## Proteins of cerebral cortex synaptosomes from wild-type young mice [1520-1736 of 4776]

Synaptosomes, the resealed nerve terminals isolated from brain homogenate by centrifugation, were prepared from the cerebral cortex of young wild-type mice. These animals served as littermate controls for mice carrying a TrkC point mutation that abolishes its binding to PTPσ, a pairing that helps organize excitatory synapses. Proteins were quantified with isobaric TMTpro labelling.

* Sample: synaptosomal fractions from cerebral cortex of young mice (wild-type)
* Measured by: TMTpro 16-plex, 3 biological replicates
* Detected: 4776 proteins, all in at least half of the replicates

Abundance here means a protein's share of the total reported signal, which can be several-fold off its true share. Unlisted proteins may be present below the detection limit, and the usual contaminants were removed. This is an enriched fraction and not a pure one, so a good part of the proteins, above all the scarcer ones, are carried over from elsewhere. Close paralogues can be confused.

* Kcna4 [Q61423]	0.013%, usual location: cell membrane and cell projection
* Preb [Q9WUQ2]	0.013%, usual location: endoplasmic reticulum and nucleus
* Ak2 [Q9WTP6]	0.013%, usual location: mitochondrion
* Epdr1 [Q99M71]	0.013%, usual location: lysosome and secreted
* Rpl37 [Q9D823]	0.013%, usual location: cytoplasm
* Tenm1/Tenm4 [Q9WTS4]	0.013%, usual location: cell membrane and cytoplasm
* Clpp [O88696]	0.013%, usual location: mitochondrion
* Vim [P20152]	0.013%, usual location: cytoplasm and cytoskeleton
* Xpo1 [Q6P5F9]	0.013%, usual location: cytoplasm and nucleus
* Gna12/Gna13/Gnaz/… [P27600]	0.013%, usual location: cell membrane and lateral cell membrane
* Timm29 [Q8BGX2]	0.013%, usual location: mitochondrion
* Rab5b [P61021]	0.013%, usual location: cell membrane and early endosome membrane
* Grm1 [P97772]	0.013%, usual location: cell membrane and postsynaptic cell membrane
* Cmpk2 [Q3U5Q7]	0.013%, usual location: mitochondrion
* Nrbp2 [Q91V36]	0.013%, usual location: cytoplasm
* Scamp3 [O35609]	0.013%, usual location: membrane
* Ndufa6 [Q9CQZ5]	0.013%, usual location: mitochondrion
* Slc2a13 [Q3UHK1]	0.013%, usual location: cell membrane
* Pcyt2 [Q922E4]	0.013%
* Tmem11 [Q8BK08]	0.013%, usual location: mitochondrion
* Pdxk [Q8K183]	0.013%, usual location: cytoplasm and cytosol
* Ntrk2 [P15209]	0.013%, usual location: cell membrane and endosome membrane
* Bag5 [Q8CI32]	0.013%
* Golga3 [P55937]	0.013%, usual location: cytoplasm and Golgi
* Adgrb1/Adgrb3 [Q3UHD1]	0.013%, usual location: cell membrane and cell projection
* Dgke [Q9R1C6]	0.013%, usual location: membrane and cytoplasm
* Ank1 [Q02357]	0.013%, usual location: cytoplasm and cytoskeleton
* Txnl1 [Q8CDN6]	0.013%, usual location: cytoplasm and nucleus
* Clptm1 [Q8VBZ3]	0.013%, usual location: membrane
* Fundc2 [Q9D6K8]	0.013%, usual location: mitochondrion and nucleus
* Usp15 [Q8R5H1]	0.013%, usual location: cytoplasm and nucleus
* Taok2 [Q6ZQ29]	0.013%, usual location: cytoplasmic vesicle membrane and cytoplasm
* Ppm1h [Q3UYC0]	0.013%, usual location: nucleus and cytoplasm
* Srp68 [Q8BMA6]	0.013%, usual location: cytoplasm and nucleus
* Nectin1 [Q9JKF6]	0.013%, usual location: cell membrane and cell junction
* Wdr13 [Q91V09]	0.013%, usual location: nucleus
* Trappc9 [Q3U0M1]	0.013%, usual location: Golgi and endoplasmic reticulum
* Ampd2 [Q9DBT5]	0.013%
* Sub1 [P11031]	0.013%, usual location: nucleus
* Nwd2 [Q6P5U7]	0.013%
* Braf [P28028]	0.013%, usual location: nucleus and cytoplasm
* Tom1 [O88746]	0.013%, usual location: cytoplasm and endosome membrane
* Creld1 [Q91XD7]	0.013%, usual location: membrane
* Golga5 [Q9QYE6]	0.013%, usual location: Golgi
* Ccdc136 [Q3TVA9]	0.013%, usual location: cytoplasmic vesicle and secretory vesicle
* Ppp6r3 [Q922D4]	0.013%, usual location: cytoplasm and nucleus
* Sh3kbp1 [Q8R550]	0.013%, usual location: cytoplasm and cytoskeleton
* Csnk2a2 [O54833]	0.013%, usual location: nucleus and cytoplasm
* Rars2 [Q3U186]	0.013%, usual location: mitochondrion
* Bag6 [Q9Z1R2]	0.013%, usual location: cytoplasm and cytosol
* Pex14 [Q9R0A0]	0.013%, usual location: peroxisome
* Reep5 [Q60870]	0.013%, usual location: endoplasmic reticulum and sarcoplasmic reticulum membrane
* Tnpo1/Tnpo2 [Q8BFY9]	0.013%, usual location: cytoplasm and nucleus
* Endod1 [Q8C522]	0.013%, usual location: secreted
* Vps51 [Q3UVL4]	0.013%, usual location: Golgi and recycling endosome
* Ppp2r2c/Ppp2r2a [Q8BG02]	0.013%
* Atp5f1e [P56382]	0.013%, usual location: mitochondrion
* Ocrl [Q6NVF0]	0.013%, usual location: cytoplasmic vesicle and phagosome membrane
* Hnrnpa2b1/Hnrnpa1/Hnrnpa0/… [O88569]	0.013%, usual location: nucleus and nucleoplasm
* Tbl2 [Q9R099]	0.013%
* Uqcr10 [Q8R1I1]	0.013%, usual location: mitochondrion
* Ppp2r5a [Q6PD03]	0.013%, usual location: cytoplasm and nucleus
* Rps6 [P62754]	0.013%, usual location: cytoplasm and nucleus
* Snx27 [Q3UHD6]	0.013%, usual location: early endosome membrane and cytoplasm
* Mtfr1l [Q9CWE0]	0.013%, usual location: mitochondrion
* Ppp2r2a [Q6P1F6]	0.013%
* Trim9/Trim67 [Q8C7M3]	0.012%, usual location: cytoplasm and cell projection
* Cltb [Q6IRU5]	0.012%, usual location: cytoplasmic vesicle membrane and membrane
* Chl1 [P70232]	0.012%, usual location: cell membrane and secreted
* Ndufs8 [Q8K3J1]	0.012%, usual location: mitochondrion
* Tubb2b [Q9CWF2]	0.012%, usual location: cytoplasm and cytoskeleton
* Tmod1/Tmod2/Tmod3 [P49813]	0.012%, usual location: cytoplasm and cytoskeleton
* Adrm1 [Q9JKV1]	0.012%, usual location: cytoplasm and nucleus
* Atcay [Q8BHE3]	0.012%, usual location: cell projection and axon
* Lrp1b [Q9JI18]	0.012%, usual location: membrane
* Mrpl37 [Q921S7]	0.012%, usual location: mitochondrion
* Ndufa3 [Q9CQ91]	0.012%, usual location: mitochondrion
* Pip4k2b [Q80XI4]	0.012%, usual location: endoplasmic reticulum and cell membrane
* Ptk2 [P34152]	0.012%, usual location: cell junction and focal adhesion
* Cadm4 [Q8R464]	0.012%, usual location: membrane
* Dnajb6/Dnajb2 [O54946]	0.012%, usual location: cytoplasm and perinuclear region
* Camkk2 [Q8C078]	0.012%, usual location: nucleus and cytoplasm
* Brsk2 [Q69Z98]	0.012%, usual location: cytoplasm and cytoskeleton
* Hdhd2 [Q3UGR5]	0.012%
* Pin1 [Q9QUR7]	0.012%, usual location: nucleus and cytoplasm
* Acot1/Acot2 [O55137]	0.012%, usual location: cytoplasm and cytosol
* Prps1 [Q9D7G0]	0.012%
* Comt [O88587]	0.012%, usual location: cytoplasm and cell membrane
* Rpl30 [P62889]	0.012%, usual location: cytoplasm
* Gart [Q64737]	0.012%
* Cryl1 [Q99KP3]	0.012%, usual location: cytoplasm
* Arsb [P50429]	0.012%, usual location: lysosome and cell surface
* Get3 [O54984]	0.012%, usual location: cytoplasm and endoplasmic reticulum
* Gapvd1 [Q6PAR5]	0.012%, usual location: membrane and endosome
* Abce1 [P61222]	0.012%, usual location: cytoplasm and mitochondrion
* Sdr39u1 [Q5M8N4]	0.012%
* Prmt8/Prmt1 [Q6PAK3]	0.012%, usual location: cell membrane
* Ttc19 [Q8CC21]	0.012%, usual location: mitochondrion
* Synrg [Q5SV85]	0.012%, usual location: cytoplasm and cytosol
* Strn4 [P58404]	0.012%, usual location: cytoplasm and membrane
* Scn8a [Q9WTU3]	0.012%, usual location: cell membrane and cell projection
* Osbpl1a/Osbpl2 [Q91XL9]	0.012%, usual location: late endosome
* Gstm4/Gstm1/Gstm7 [Q8R5I6]	0.012%, usual location: cytoplasm
* Lman2 [Q9DBH5]	0.012%, usual location: Golgi
* Eif2s1 [Q6ZWX6]	0.012%, usual location: cytoplasm and stress granule
* Kbtbd11 [Q8BNW9]	0.012%
* Psmb3 [Q9R1P1]	0.012%, usual location: cytoplasm and nucleus
* Sfpq [Q8VIJ6]	0.012%, usual location: nucleus and cytoplasm
* Ddx5 [Q61656]	0.012%, usual location: nucleus and nucleolus
* Ube3a [O08759]	0.012%, usual location: cytoplasm and nucleus
* Epb41 [P48193]	0.012%, usual location: nucleus and cytoplasm
* Tmed9 [Q99KF1]	0.012%, usual location: endoplasmic reticulum and Golgi
* Aldh3a2 [P47740]	0.012%, usual location: membrane and microsome membrane
* Agfg1 [Q8K2K6]	0.012%, usual location: nucleus and cytoplasmic vesicle
* Flii [Q9JJ28]	0.012%, usual location: nucleus and cytoplasm
* Nebl [Q9DC07]	0.012%, usual location: cytoplasm
* Eci2 [Q9WUR2]	0.012%, usual location: mitochondrion and peroxisome
* Robo1 [O89026]	0.012%, usual location: cell membrane and cell projection
* Cyb5b [Q9CQX2]	0.012%, usual location: mitochondrion
* Lrrfip1 [Q3UZ39]	0.012%, usual location: nucleus and cytoplasm
* Fam171a2 [A2A699]	0.012%, usual location: membrane
* Twf1 [Q91YR1]	0.012%, usual location: cytoplasm and cytoskeleton
* Cdc37 [Q61081]	0.012%, usual location: cytoplasm
* Vps18 [Q8R307]	0.012%, usual location: late endosome membrane and lysosome
* Rab4a [P56371]	0.012%, usual location: membrane and cytoplasm
* Evl [P70429]	0.012%, usual location: cytoplasm and cytoskeleton
* Atp2c1 [Q80XR2]	0.012%, usual location: Golgi
* Aldh9a1 [Q9JLJ2]	0.012%, usual location: cytoplasm and cytosol
* Psmd4 [O35226]	0.012%
* Lin7b [O88951]	0.012%, usual location: cell membrane and basolateral cell membrane
* Apoa1 [Q00623]	0.012%, usual location: secreted
* Sema7a [Q9QUR8]	0.012%, usual location: cell membrane
* Fam210a [Q8BGY7]	0.012%, usual location: membrane and mitochondrion
* Txnrd2 [Q9JLT4]	0.012%, usual location: mitochondrion
* Iqsec3 [Q3TES0]	0.012%, usual location: cytoplasm and postsynaptic density
* Diras1 [Q91Z61]	0.012%, usual location: cell membrane
* Matr3 [Q8K310]	0.012%, usual location: nucleus
* Plpp3 [Q99JY8]	0.012%, usual location: cell membrane and basolateral cell membrane
* Vps50 [Q8CI71]	0.012%, usual location: recycling endosome and membrane
* Sgta [Q8BJU0]	0.012%, usual location: cytoplasm and nucleus
* Bcap29 [Q61334]	0.012%, usual location: endoplasmic reticulum
* Armc10 [Q9D0L7]	0.012%, usual location: endoplasmic reticulum and mitochondrion
* Arhgef9 [Q3UTH8]	0.012%, usual location: cytoplasm and postsynaptic density
* Atg2b [Q80XK6]	0.012%, usual location: preautophagosomal structure membrane and lipid droplet
* Vps41 [Q5KU39]	0.012%, usual location: endosome membrane and late endosome membrane
* Psmd5 [Q8BJY1]	0.012%
* Psmb2 [Q9R1P3]	0.012%, usual location: cytoplasm and nucleus
* Vps16 [Q920Q4]	0.012%, usual location: late endosome membrane and lysosome
* Xkr4 [Q5GH67]	0.012%, usual location: cell membrane
* Klc4/Klc1/Klc2 [Q9DBS5]	0.012%, usual location: cytoplasm and cytoskeleton
* Htra2 [Q9JIY5]	0.012%, usual location: mitochondrion
* Nlrx1 [Q3TL44]	0.012%, usual location: mitochondrion
* Fam131b [Q3TY60]	0.012%
* Snx30 [Q8CE50]	0.012%, usual location: early endosome membrane
* Copg2 [Q9QXK3]	0.012%, usual location: cytoplasm and cytosol
* Suclg2 [Q9Z2I8]	0.012%, usual location: mitochondrion
* Tmx1 [Q8VBT0]	0.012%, usual location: endoplasmic reticulum and mitochondrion
* Dip2a/Dip2b [Q8BWT5]	0.012%, usual location: cell membrane and mitochondrion
* Pitpnb [P53811]	0.012%, usual location: Golgi and endoplasmic reticulum
* Gdpd1 [Q9CRY7]	0.012%, usual location: cytoplasm and membrane
* Jph3 [Q9ET77]	0.012%, usual location: cell membrane and endoplasmic reticulum
* Dhrs4 [Q99LB2]	0.012%, usual location: peroxisome
* Clmn [Q8C5W0]	0.012%, usual location: membrane and cytoplasm
* Ralgapa1 [Q6GYP7]	0.012%, usual location: cytoplasm and nucleus
* Rheb [Q921J2]	0.012%, usual location: endomembrane system and lysosome
* Gabrg2 [P22723]	0.012%, usual location: postsynaptic cell membrane and cell membrane
* Nap1l4 [Q78ZA7]	0.012%, usual location: nucleus and cytoplasm
* Rab8b/Rab8a [P61028]	0.012%, usual location: cell membrane and cytoplasmic vesicle
* Reep1 [Q8BGH4]	0.012%, usual location: membrane and mitochondrion
* Rims2/Rims1 [Q9EQZ7]	0.012%, usual location: synapse and synaptosome
* Farsa [Q8C0C7]	0.011%, usual location: cytoplasm
* Rin1 [Q921Q7]	0.011%, usual location: cytoplasm and membrane
* Dock7 [Q8R1A4]	0.011%, usual location: cell projection and axon
* Hax1 [O35387]	0.011%, usual location: mitochondrion and endoplasmic reticulum
* Vac14 [Q80WQ2]	0.011%, usual location: endosome membrane and microsome membrane
* Dctn4 [Q8CBY8]	0.011%, usual location: cytoplasm and cytoskeleton
* Kcnq2 [Q9Z351]	0.011%, usual location: cell membrane
* Smap1 [Q91VZ6]	0.011%, usual location: cell membrane
* Fam81a [Q3UXZ6]	0.011%, usual location: postsynaptic density and cytoplasm
* Ubxn6 [Q99PL6]	0.011%, usual location: cytoplasm and cytosol
* Cisd1 [Q91WS0]	0.011%, usual location: mitochondrion
* Syt3 [O35681]	0.011%, usual location: cell membrane and cytoplasmic vesicle
* Hccs [P53702]	0.011%, usual location: mitochondrion and membrane
* Mrpl39 [Q9JKF7]	0.011%, usual location: mitochondrion
* Begain [Q68EF6]	0.011%, usual location: cytoplasm and membrane
* Dgkz [Q80UP3]	0.011%, usual location: nucleus and cytoplasm
* Set [Q9EQU5]	0.011%, usual location: cytoplasm and cytosol
* Lrrc4b [P0C192]	0.011%, usual location: membrane and presynaptic cell membrane
* Rab4b [Q91ZR1]	0.011%, usual location: cell membrane and early endosome membrane
* Hk3/Hk2/Hk1 [Q3TRM8]	0.011%
* Tmem35a [Q9D328]	0.011%, usual location: peroxisome and cytoplasmic vesicle
* Agpat5 [Q9D1E8]	0.011%, usual location: endoplasmic reticulum and nucleus
* Trnt1 [Q8K1J6]	0.011%, usual location: mitochondrion and cytoplasm
* Sec13 [Q9D1M0]	0.011%, usual location: cytoplasmic vesicle and copii-coated vesicle membrane
* Ociad1 [Q9CRD0]	0.011%, usual location: endosome
* Arl6ip5 [Q8R5J9]	0.011%, usual location: endoplasmic reticulum and cell membrane
* Ncs1 [Q8BNY6]	0.011%, usual location: Golgi and postsynaptic density
* Ache [P21836]	0.011%, usual location: synapse and secreted
* Emc8 [O70378]	0.011%, usual location: endoplasmic reticulum
* Comtd1 [Q8BIG7]	0.011%, usual location: membrane
* Tenm3 [Q9WTS6]	0.011%, usual location: cell membrane and cell projection
* Vps53 [Q8CCB4]	0.011%, usual location: Golgi and endosome membrane
* Lypla1 [P97823]	0.011%, usual location: cytoplasm and cell membrane
* Nck2 [O55033]	0.011%, usual location: cytoplasm and endoplasmic reticulum
* Slc16a1 [P53986]	0.011%, usual location: cell membrane and basolateral cell membrane
* Eif4g2 [Q62448]	0.011%
* Cox6c [Q9CPQ1]	0.011%, usual location: mitochondrion
* Gfod1/Pfkm [Q3UHD2]	0.011%, usual location: secreted
* Strn3 [Q9ERG2]	0.011%, usual location: cytoplasm and membrane
* Cpt1a [P97742]	0.011%, usual location: mitochondrion
* Eif2s2 [Q99L45]	0.011%, usual location: cytoplasm and cytosol
* Bcas1 [Q80YN3]	0.011%, usual location: cytoplasm
* Ptpn5 [P54830]	0.011%, usual location: endoplasmic reticulum and cytoplasm
* Serbp1 [Q9CY58]	0.011%, usual location: cytoplasm and nucleus
* Lta4h [P24527]	0.011%, usual location: cytoplasm
* Hdac6 [Q9Z2V5]	0.011%, usual location: cytoplasm and cytoskeleton
* Tacc1 [Q6Y685]	0.011%, usual location: cytoplasm and nucleus